# Homo sapiens SVIL, Supervillin [O95425] (entries 1 to 265 of 795)

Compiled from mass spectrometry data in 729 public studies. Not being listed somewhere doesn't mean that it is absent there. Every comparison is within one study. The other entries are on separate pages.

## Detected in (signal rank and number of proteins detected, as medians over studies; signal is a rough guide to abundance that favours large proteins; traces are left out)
astrocytes (Homo sapiens with Severe acute respiratory syndrome coronavirus 2); rank 86 of 5600 (1 study)
astrocytes (Homo sapiens with Human immunodeficiency virus 1 with Severe acute respiratory syndrome coronavirus 2); rank 88 of 5600 (1 study)
type 2 skeletal muscle fibers; rank 96 of 1900 (1 study)
type 1 skeletal muscle fibers; rank 97 of 1900 (1 study)
NCI-H1568 cells; rank 200 of 7200 (1 study)
luminal progenitor cells; rank 190 of 5800 (1 study)
MRC-5 cells (Homo sapiens with Simian adenovirus Y25 with Severe acute respiratory syndrome coronavirus 2); rank 210 of 5900 (1 study)
renal proximal tubular epithelial cells; rank 270 of 7500 (1 study)
renal proximal tubular epithelial cells (Homo sapiens with BK polyomavirus); rank 270 of 7500 (1 study)
LM2 cells; rank 270 of 7400 (1 study)
giant cell tumor of bone cells; rank 270 of 7000 (1 study)
head and neck squamous cell carcinoma tumor; rank 320 of 9200 (1 study)
BT-20 cells; rank 330 of 8100 (1 study)
interventricular septum; rank 280 of 5400 (1 study)
DKFZ-BT66 cells; rank 300 of 5700 (1 study)
HaCaT cells (Homo sapiens with Human alphaherpesvirus 1); rank 310 of 5800 (1 study)
colon submucosa/wall; rank 230 of 3000 (1 study)
DKFZ-BT40 cells; rank 330 of 5600 (1 study)
low-grade serous ovarian carcinoma cell lines; rank 330 of 5500 (1 study)
valve interstitial cells; rank 400 of 7600 (1 study)
kidney tubular epithelial cells; rank 480 of 9200 (1 study)
iPSC-derived neural cells; rank 460 of 8300 (1 study)
SU.86.86 cells; rank 460 of 7900 (1 study)
osteoblasts; rank 440 of 7100 (1 study)
endothelial cells; rank 380 of 4300 (1 study)
tumor; rank 470 of 6200 (1 study)
HFFF-TERT fibroblasts (Homo sapiens with Human betaherpesvirus 5); rank 510 of 7000 (2 studies, 400 to 620)
urothelial cells (Homo sapiens with BK polyomavirus); rank 540 of 7500 (1 study)
KYSE-270 cells; rank 570 of 8300 (1 study)
iPSC-derived cardiac cells; rank 530 of 6800 (1 study)
NCI-H929 cells; rank 600 of 8500 (1 study)
low-grade serous ovarian cancer cells; rank 380 of 3400 (1 study)
urothelial cells; rank 570 of 7500 (1 study)
HK-2 cells (Homo sapiens with Severe acute respiratory syndrome coronavirus 2); rank 440 of 4300 (1 study)
lentoid bodies; rank 640 of 8700 (1 study)
A-498 cells; rank 600 of 7400 (1 study)
gingival fibroblasts (Homo sapiens with Human alphaherpesvirus 1); rank 510 of 5200 (1 study)
bronchial epithelial cells (Homo sapiens with Severe acute respiratory syndrome coronavirus 2); rank 590 of 5400 (1 study)
iPSC-derived cardioids; rank 550 of 4600 (1 study)
keratinocytes; rank 540 of 4000 (2 studies, 230 to 840)
bronchial epithelial cells (Homo sapiens with Severe acute respiratory syndrome-related coronavirus); rank 630 of 5400 (1 study)
cultured breast cell line; rank 720 of 6900 (1 study)
MD55A3 cells; rank 780 of 7700 (1 study)
stem cell-derived cardiomyocyte aggregates; rank 560 of 4000 (1 study)
pericytes; rank 720 of 6500 (1 study)
left atrial appendage; rank 420 of 2200 (1 study)
bronchial epithelial cells; rank 670 of 5500 (1 study)
astrocytes; rank 650 of 4800 (2 studies, 74 to 1200)
Hs 578T cells; rank 710 of 5600 (2 studies, 590 to 820)
dermal lymphatic endothelial cells; rank 680 of 4600 (1 study)
HFFF2 cells (Homo sapiens with Human betaherpesvirus 5); rank 820 of 6800 (1 study)
THP-1 macrophages (Homo sapiens with Vaccinia virus); rank 860 of 7200 (1 study)
iPSC-derived myoblasts; rank 770 of 5700 (1 study)
N/TERT-1 keratinocytes; rank 850 of 6900 (1 study)
HaCaT cells; rank 740 of 4900 (6 studies, 310 to 2100)
SK-N-SH cells (Homo sapiens with Severe acute respiratory syndrome coronavirus 2); rank 720 of 4600 (1 study)
podocytes; rank 570 of 2900 (1 study)
heart left ventricle; rank 590 of 3100 (5 studies, 280 to 790)
infrarenal aorta; rank 510 of 2300 (1 study)
iPSC-derived cardiomyocytes; rank 820 of 6000 (7 studies, 150 to 3400)
pericytes (Homo sapiens with Severe acute respiratory syndrome coronavirus 2); rank 870 of 6500 (1 study)
iPSC-derived astrocytes (Homo sapiens with JC polyomavirus); rank 940 of 7600 (1 study)
adipocytes; rank 600 of 3000 (1 study)
D283 Med cells; rank 1100 of 9600 (1 study)
fibroblasts; rank 950 of 7000 (2 studies, 820 to 1100)
pericytes (Homo sapiens with Human immunodeficiency virus 1 with Severe acute respiratory syndrome coronavirus 2); rank 920 of 6500 (1 study)
soleus muscle; rank 800 of 4700 (2 studies, 700 to 890)
meibomian gland carcinoma cells; rank 720 of 3800 (1 study)
HFFF2 cells; rank 980 of 6700 (1 study)
BT-549 cells; rank 920 of 5900 (4 studies, 340 to 2300)
cancer cell lines; rank 1000 of 6900 (2 studies, 970 to 1100)
synovial membrane; rank 1000 of 7000 (1 study)
Caki-2 cells; rank 700 of 3300 (1 study)
right atrium; rank 900 of 5200 (2 studies, 510 to 1300)
fibroblasts (Homo sapiens with Murine respirovirus); rank 1100 of 7300 (1 study)
organotypic epidermis; rank 1000 of 6700 (1 study)
cardiac organoids; rank 920 of 5200 (2 studies, 830 to 1000)
TIG-3 cells; rank 1000 of 6700 (1 study)
skeletal muscle fibers; rank 610 of 2300 (6 studies, 150 to 1000)
tonsil; rank 900 of 5000 (1 study)
internal thoracic artery endothelial cells; rank 700 of 3000 (1 study)
Calu-3 cells (Homo sapiens with Severe acute respiratory syndrome coronavirus 2); rank 1100 of 7400 (3 studies, 350 to 2200)
urinary bladder; rank 870 of 4600 (1 study)
midbrain organoids; rank 1000 of 6300 (1 study)
mitral valve; rank 710 of 3000 (1 study)
iPSC-derived astrocytes; rank 1100 of 6800 (4 studies, 1000 to 1600)
SK-MEL-28 cells; rank 1400 of 11000 (1 study)
mesangial cells; rank 1100 of 6800 (1 study)
thoracic aorta; rank 1100 of 6800 (1 study)
fibroblasts (Homo sapiens with Human betaherpesvirus 5); rank 1100 of 6900 (1 study)
aortic smooth muscle cells; rank 990 of 5300 (1 study)
testis; rank 1000 of 5700 (1 study)
iPSC-derived neuronal cells; rank 1200 of 7600 (1 study)
neutrophils; rank 770 of 3100 (4 studies, 490 to 2600)
femoral artery; rank 840 of 3600 (1 study)
osteosarcoma cells; rank 1200 of 7100 (1 study)
MRC-5 cells; rank 980 of 4700 (2 studies, 200 to 1800)
fibroblastic foci; rank 740 of 2700 (1 study)
MCF7 and T47D cells; rank 1200 of 7400 (1 study)
Caki-1 cells; rank 850 of 3400 (1 study)
dermal microvascular endothelial cells; rank 1200 of 6700 (2 studies, 490 to 1900)
kidney tubulointerstitium; rank 1200 of 6800 (1 study)
VM-Cub-1 cells; rank 730 of 2400 (1 study)
SNU-C5 cells (Homo sapiens with Escherichia coli); rank 1500 of 9100 (1 study)
left ventricle; rank 1100 of 5000 (5 studies, 690 to 1700)
NB1 cells; rank 1400 of 8300 (2 studies, 230 to 2600)
SW1710 cells; rank 790 of 2500 (1 study)
HCCLM3 cells; rank 1200 of 5800 (1 study)
U-87 MG cells; rank 1300 of 7400 (3 studies, 980 to 2400)
HUVEC-CS cells; rank 1200 of 5900 (1 study)
HPAC cells; rank 1100 of 4300 (2 studies, 1000 to 1100)
1321N1 cells; rank 1700 of 11000 (1 study)
GSC456 glioblastoma stem cells; rank 1400 of 7000 (1 study)
carotid atherosclerotic plaque; rank 900 of 3000 (2 studies, 180 to 1600)
skeletal muscle myotubes; rank 960 of 3400 (2 studies, 180 to 1700)
epidermis; rank 710 of 1900 (1 study)
SNU-C5 cells; rank 1500 of 8000 (1 study)
lung endothelial cells; rank 1500 of 8500 (1 study)
ARPE-19 cells; rank 1400 of 6600 (2 studies, 280 to 2400)
LS180 cells; rank 1800 of 11000 (1 study)
cardiac microtissue; rank 1000 of 3300 (1 study)
pancreatic neuroendocrine neoplasm; rank 1500 of 7000 (1 study)
dental pulp stem cells; rank 1200 of 4400 (1 study)
KM12L4a cells; rank 1300 of 5600 (1 study)
cardiac fibroblasts; rank 880 of 2400 (1 study)
blood neutrophils; rank 1100 of 3900 (8 studies, middle half 860 to 1800)
Calu-3 cells; rank 1600 of 7400 (2 studies, 930 to 2200)
left atrium; rank 1300 of 5300 (1 study)
brain organoids (Homo sapiens with Oropouche virus); rank 1300 of 5200 (1 study)
platelets; rank 1100 of 3500 (3 studies, 960 to 2000)
mesenchymal stem cells; rank 1500 of 6900 (2 studies, 1000 to 2000)
low-density neutrophils; rank 1100 of 3200 (1 study)
appendix; rank 830 of 2000 (1 study)
HUVEC; rank 1500 of 6300 (6 studies, 370 to 2600)
heart; rank 1200 of 4200 (3 studies, 390 to 1200)
nasal mucosa; rank 1200 of 4000 (1 study)
cancer-associated fibroblasts; rank 1500 of 6700 (2 studies, 1500 to 1600)
RPTEC/TERT1 cells; rank 1100 of 3300 (2 studies, 920 to 1300)
right atrial appendage; rank 1200 of 3900 (1 study)
skeletal muscle; rank 890 of 2200 (15 studies, middle half 530 to 1100)
pancreatic tumor; rank 1400 of 5100 (4 studies, 760 to 1600)
A2780 cells; rank 1700 of 7600 (2 studies, 1600 to 1800)
HFFF-TERT fibroblasts; rank 1600 of 6900 (2 studies, 980 to 2300)
SCC13 cells; rank 1300 of 4400 (1 study)
iPSC-derived neurons; rank 1500 of 6100 (2 studies, 740 to 2300)
cultured cancer cells; rank 1800 of 8300 (1 study)
HFFF-TERT fibroblasts (Homo sapiens with Vaccinia virus); rank 1700 of 6900 (2 studies, 1000 to 2300)
Caco-2 cells (Homo sapiens with Severe acute respiratory syndrome coronavirus 2); rank 1400 of 5100 (4 studies, 1200 to 2500)
mural thrombus; rank 850 of 1700 (1 study)
KBM-7 cells; rank 1800 of 7500 (1 study)
iPSC-derived endothelial cells; rank 1700 of 6700 (1 study)
proximal tubular epithelial cells; rank 1600 of 6400 (1 study)
urothelial tumoroids; rank 1300 of 3800 (1 study)
COR-L24 cells; rank 1900 of 8500 (1 study)
left ventricle myocardium; rank 1100 of 2800 (1 study)
colon cancer cells; rank 1600 of 6100 (1 study)
liver endothelial cells; rank 2000 of 8400 (1 study)
kidney endothelial cells; rank 2000 of 8500 (1 study)
liver sinusoidal endothelial cells; rank 1800 of 6800 (1 study)
brown adipocytes; rank 1200 of 3100 (1 study)
skin fibroblasts; rank 1400 of 3900 (6 studies, 690 to 4400)
GP2d cells; rank 1700 of 6200 (1 study)
JJN-3 cells; rank 2000 of 8400 (1 study)
SW1990 cells; rank 1800 of 7000 (1 study)
MEL202 R625G-DEG cells; rank 1900 of 7900 (1 study)
peripheral blood mononuclear cells; rank 1700 of 6100 (2 studies, 1300 to 2100)
bladder cancer cell lines; rank 1500 of 4900 (1 study)
brain microvascular endothelial cells; rank 1500 of 4900 (5 studies, 1400 to 1700)
bone marrow mesenchymal stem cells; rank 1600 of 5500 (2 studies, 1100 to 2200)
cartilage chondrocytes; rank 1200 of 3100 (1 study)
granulosa cells; rank 1500 of 4600 (3 studies, 990 to 3100)
AsPC-1 cells; rank 1400 of 4000 (3 studies, 1300 to 1900)
RPE1 cells; rank 1500 of 4600 (3 studies, 1100 to 2400)
MDA-MB-231 cells; rank 1600 of 4900 (30 studies, middle half 820 to 2000)
skin; rank 1400 of 3700 (7 studies, 760 to 2400)
A549 cells (Homo sapiens with Simian adenovirus Y25 with Severe acute respiratory syndrome coronavirus 2); rank 1800 of 6400 (1 study)
epidermis of skin equivalent; rank 1400 of 3700 (1 study)
U2OS cells; rank 1900 of 6700 (9 studies, middle half 1200 to 2800)
synovial fibroblasts; rank 1400 of 4100 (2 studies, 1200 to 1700)
MDA-MB-468 cells; rank 1800 of 6200 (4 studies, 1600 to 2400)
NCI-H838 cells; rank 1300 of 3100 (1 study)
oral squamous cell carcinoma; rank 1600 of 4600 (1 study)
brain endothelial cells; rank 2100 of 8500 (1 study)
A549 cells (Homo sapiens with Influenza A virus); rank 2100 of 8600 (3 studies, 1100 to 2600)
ovarian tumor; rank 2000 of 7300 (3 studies, 1400 to 2900)
intestine; rank 1100 of 2200 (1 study)
thyroid; rank 1000 of 1900 (1 study)
hepatic stellate cells; rank 1900 of 6400 (1 study)
OECM-1 cells; rank 1900 of 6700 (1 study)
esophagus; rank 1800 of 5800 (3 studies, 1200 to 2600)
HLE-B3 cells; rank 1600 of 4600 (1 study)
endothelial colony forming cells; rank 2200 of 8300 (1 study)
lung; rank 1700 of 5300 (6 studies, 1100 to 2700)
LS1034 cells; rank 2100 of 7900 (1 study)
visceral adipose tissue; rank 1200 of 2500 (1 study)
induced neurons; rank 2100 of 7600 (3 studies, 1100 to 3200)
myocardium; rank 1300 of 2800 (1 study)
enteroids; rank 1900 of 6300 (1 study)
blood outgrowth endothelial cells; rank 2200 of 8300 (1 study)
intestinal epithelial cell monolayers; rank 1800 of 5500 (1 study)
KURAMOCHI cells; rank 1800 of 5100 (1 study)
WM239A cells; rank 2100 of 7200 (1 study)
pancreatic stroma; rank 1100 of 2000 (1 study)
NCI-H2030 cells; rank 1900 of 5600 (2 studies, 1500 to 2200)
K029A cells; rank 2000 of 6600 (1 study)
MDA-MB-435 cells; rank 1100 of 2000 (1 study)
umbilical vein endothelial cells; rank 1900 of 5900 (3 studies, 1800 to 2200)
IGROV1 cells; rank 1800 of 5200 (1 study)
fibroblasts (Homo sapiens with human cytomegalovirus); rank 2100 of 6600 (1 study)
embryonic stem cells; rank 2300 of 8000 (4 studies, 1700 to 2700)
MDA-MB-231-LM2 cells; rank 1900 of 5600 (1 study)
intrahepatic cholangiocarcinoma cell lines; rank 1300 of 2700 (1 study)
breast; rank 2100 of 6600 (2 studies, 1600 to 2600)
lung microvascular endothelial cells; rank 1700 of 4600 (1 study)
hTERT RPE-1 cells; rank 2200 of 7100 (3 studies, 710 to 3600)
dermal fibroblasts; rank 2000 of 5700 (6 studies, 1300 to 2400)
HFFF-TERT fibroblasts (Homo sapiens with human cytomegalovirus); rank 2000 of 5800 (1 study)
SNU-423 cells; rank 2100 of 6600 (1 study)
A549 cells; rank 2200 of 6700 (18 studies, middle half 1800 to 3200)
prostate; rank 1300 of 2500 (2 studies, 950 to 1700)
exocrine pancreas parenchyma; rank 1300 of 2500 (1 study)
PC-3 cells; rank 2300 of 7500 (3 studies, 370 to 4400)
iris; rank 1400 of 2800 (1 study)
aortic endothelial cells; rank 2500 of 8600 (1 study)
Caco-2 cells; rank 2100 of 6000 (4 studies, 1100 to 3100)
kidney cortex; rank 2100 of 6200 (1 study)
pancreatic duct-like organoids; rank 1900 of 5200 (2 studies, 1600 to 2200)
A549-hACE2 cells; rank 2200 of 6700 (1 study)
H441 cells; rank 2400 of 7600 (3 studies, 1700 to 2700)
QH cells; rank 1600 of 3500 (1 study)
cardiac endothelial cells; rank 2500 of 8400 (1 study)
pleura; rank 2000 of 5500 (1 study)
WI-38 cells; rank 1400 of 2500 (1 study)
SUM159PT cells; rank 2100 of 6000 (4 studies, 1100 to 3200)
Huh7 cells (Homo sapiens with Severe acute respiratory syndrome coronavirus 2); rank 1800 of 4200 (1 study)
Capan-2 cells; rank 1700 of 3700 (2 studies, 1300 to 2000)
anterior lens capsule; rank 2100 of 5500 (1 study)
coronary artery smooth muscle cells; rank 1700 of 3600 (2 studies, 1200 to 2100)
Panc 10.05 cells; rank 2100 of 5500 (1 study)
A549-hACE2 cells (Homo sapiens with Severe acute respiratory syndrome coronavirus 2); rank 2300 of 6700 (1 study)
cortical organoids; rank 2000 of 4800 (1 study)
pancreatic tumor stroma; rank 1200 of 1900 (1 study)
OKF6/TERT1 cells; rank 1800 of 4100 (1 study)
craniopharyngioma; rank 2100 of 5300 (1 study)
NLF cells; rank 1700 of 3600 (1 study)
RCC4 cells; rank 2300 of 6300 (1 study)
breast tumor; rank 2000 of 4900 (3 studies, 1700 to 2700)
T47D cells; rank 2100 of 5600 (3 studies, 1700 to 3800)
colon mucosa; rank 1900 of 4200 (3 studies, 880 to 2000)
coronary artery endothelial cells; rank 2000 of 4700 (3 studies, 2000 to 2900)
OE33 cells; rank 2100 of 5500 (1 study)
peripheral blood leukocytes; rank 1800 of 4100 (1 study)
MCF10A cells; rank 2400 of 6800 (6 studies, 1600 to 3800)
A549 cells (Homo sapiens with Severe acute respiratory syndrome coronavirus 2); rank 2300 of 6000 (2 studies, 2200 to 2300)
Hep3B2.1-7 cells; rank 2400 of 6600 (1 study)
KGN cells; rank 2000 of 4600 (2 studies, 770 to 3200)
skin organoid epidermis; rank 2500 of 7100 (1 study)
CD4+CCR6+ T cells; rank 2100 of 5000 (1 study)
cultured adipocytes; rank 2300 of 6000 (1 study)
BT40 cells; rank 2000 of 4600 (1 study)
SK-N-BE(2) cells; rank 2400 of 6800 (2 studies, 1000 to 3800)
choroid plexus organoids; rank 2300 of 6300 (1 study)
cerebral organoids; rank 2400 of 6800 (5 studies, 1700 to 3800)
colorectal cancer organoids; rank 2400 of 6300 (2 studies, 1700 to 3100)
bronchoalveolar lavage fluid; rank 1700 of 3300 (2 studies, 1000 to 2400)